Title: Cricetulus griseus H671_5g15172 (Perilipin)

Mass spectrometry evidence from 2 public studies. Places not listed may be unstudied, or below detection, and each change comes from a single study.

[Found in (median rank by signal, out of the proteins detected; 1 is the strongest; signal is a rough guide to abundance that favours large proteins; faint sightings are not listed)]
* CHO-K1 cells	#500 of 910 (1 study)
* CHO cells	#770 of 1200 (1 study)

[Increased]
* CHO-K1 cells from 2 L bioreactor fed-batch cultivations | day 7 vs day 3 of fed-batch cultivation | 1.8× (n=3)